TGGT1_309810 – Ribosomal protein RPP2, Toxoplasma gondii

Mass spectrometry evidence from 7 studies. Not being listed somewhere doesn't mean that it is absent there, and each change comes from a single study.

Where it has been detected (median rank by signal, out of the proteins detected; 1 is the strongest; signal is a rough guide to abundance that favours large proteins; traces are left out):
cultured cells: #110 of 2600 (1 study)
tachyzoites: #360 of 4400 (3 studies, 120 to 870)

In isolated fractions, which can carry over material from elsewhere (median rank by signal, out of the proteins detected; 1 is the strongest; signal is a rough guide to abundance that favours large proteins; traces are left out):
tachyzoites, secreted proteins: #24 of 610 (1 study)
tachyzoites, vesicle-depleted supernatant: #87 of 510 (1 study)
tachyzoites, cytoskeleton: #220 of 980 (1 study)

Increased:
Toxoplasma gondii infection vs uninfected, in cultured human cells: quantified only in infected (n=6)